## ARGAH2 Arginase 2, chloroplastic/mitochondrial, Arabidopsis thaliana

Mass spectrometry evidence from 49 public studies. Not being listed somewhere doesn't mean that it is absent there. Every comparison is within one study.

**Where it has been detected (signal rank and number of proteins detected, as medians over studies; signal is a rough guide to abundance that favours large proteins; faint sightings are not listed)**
  leaf epidermis (Arabidopsis thaliana with Fusarium graminearum) | no. 76 of 3600 (1 study)
  leaf epidermis | no. 84 of 3700 (1 study)
  leaf | no. 310 of 2500 (13 studies, middle half 200 to 690)
  root | no. 860 of 6600 (3 studies, 66 to 2800)
  rosette | no. 740 of 3800 (3 studies, 390 to 910)
  whole plant | no. 890 of 4600 (5 studies, 660 to 1400)
  shoot | no. 1000 of 4400 (5 studies, 3 to 1300)
  seedling | no. 1100 of 3800 (13 studies, middle half 900 to 1500)
  seedling (Arabidopsis thaliana with Actinacidiphila cocklensis) | no. 930 of 2400 (1 study)
  seedling (Arabidopsis thaliana with Actinacidiphila bryophytorum) | no. 1100 of 2400 (1 study)

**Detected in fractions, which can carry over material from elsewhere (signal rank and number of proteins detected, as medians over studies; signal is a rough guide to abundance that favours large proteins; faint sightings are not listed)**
  chloroplasts | no. 300 of 3700 (1 study)
  leaf, ammonium sulfate fraction | no. 180 of 1300 (1 study)
  leaf, thylakoid membranes | no. 170 of 1100 (1 study)
  leaf, apoplastic fluid | no. 380 of 1300 (1 study)

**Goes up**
  jasmonic acid vs control medium [chromatin-enriched fraction of 5-day-old etiolated Arabidopsis thaliana Col-0 seedling shoots]: 27× (n=2)
  low phosphate with jasmonic acid vs control medium [chromatin-enriched fraction of 5-day-old etiolated Arabidopsis thaliana Col-0 seedling shoots]: 50× (n=3)
  jasmonic acid vs control medium [chromatin-enriched fraction of 5-day-old etiolated Arabidopsis thaliana al6 mutant seedling shoots]: 32× (n=3)
  iron deficiency vs control [rosette leaves of hydroponically grown Arabidopsis thaliana Col-0 plants]: 1.5× (n=4)
  simultaneous copper and iron deficiency vs control [rosette leaves of hydroponically grown Arabidopsis thaliana Col-0 plants]: 1.6× (n=4)
  hypk-3 mutant vs wild type [leaves of Arabidopsis thaliana plants]: 2.5× (n=3)
  amiNAA15 knockdown vs wild type [leaves of Arabidopsis thaliana]: 1.6× (n=3)
  150 mM NaCl for 2 days vs untreated, in Col-0 [seedlings of Arabidopsis thaliana Col-0]: 12× (n=3)
  150 mM NaCl for 2 days vs untreated, in bes1-D [seedlings of Arabidopsis thaliana bes1-D mutant]: 5.5× (n=3)
  chs5 mutant vs Col-0 wild type, both mock-inoculated [axenic Arabidopsis thaliana seedlings grown in vitro for 24 days]: 1.7× (n=3)
  snap33-1 mutant vs wild type [12-day-old Arabidopsis thaliana seedlings]: 6.4× (n=3)
  nitrogen starvation vs control with nitrogen [Arabidopsis thaliana Col-0 plants]: 1.7× (n=4)
  carbon starvation vs control with carbon, in atg5 knockout [Arabidopsis thaliana plants]: 1.8× (n=4)
  nitrogen starvation vs control with nitrogen, in atg5 knockout [Arabidopsis thaliana plants]: 2.1× (n=4)
  carbon starvation vs control with carbon, in atg7 knockout [Arabidopsis thaliana plants]: 1.8× (n=4); this study has 3 more such comparisons

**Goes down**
  amiNAA10 knockdown vs wild type [leaves of Arabidopsis thaliana]: 2.8× (n=3)
  isoprene-emitting vs wild type, both well-watered [rosette leaves of six-week-old isoprene-emitting (isoprene synthase-expressing) Arabidopsis thaliana plants vs rosette leaves of six-week-old Arabidopsis thaliana wild-type plants]: 2.4× (n=4)
  imbibed (48 h) vs after-ripened seeds, monosomal fraction [seeds of Arabidopsis thaliana accession Col-0]: quantified only in Col AR mono (n=3)
  imbibed (48 h) vs after-ripened seeds, monosomal fraction [seeds of Arabidopsis thaliana accession Cvi-0]: quantified only in Cvi AR mono (n=3)

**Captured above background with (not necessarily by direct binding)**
  IMTACT affinity-purified vs crude mitochondrial fraction, flower buds [mitochondria from flower buds of Arabidopsis thaliana expressing the IMTACT construct]: 2× (n=4)
  K48-linked tetraubiquitin pull-down vs monoubiquitin [pull-downs from leaves of four-week-old Arabidopsis thaliana plants 24 h after spraying with 0.5 mM salicylic acid]: quantified only in K48 chains (n=3)
  M1-linked tetraubiquitin pull-down vs monoubiquitin [pull-downs from leaves of four-week-old Arabidopsis thaliana plants 24 h after spraying with 0.5 mM salicylic acid]: quantified only in M1 chains (n=3)
  MTF BirA mitochondrial pull-down vs wild-type control pull-down [streptavidin pull-downs of mitochondria from Arabidopsis thaliana root cell cultures]: 2.3× (n=3)
  Turbo-FMT pull-down vs Turbo-YFP pull-down [streptavidin pull-downs of biotinylated proteins from Arabidopsis thaliana seedlings]: 11× (n=2)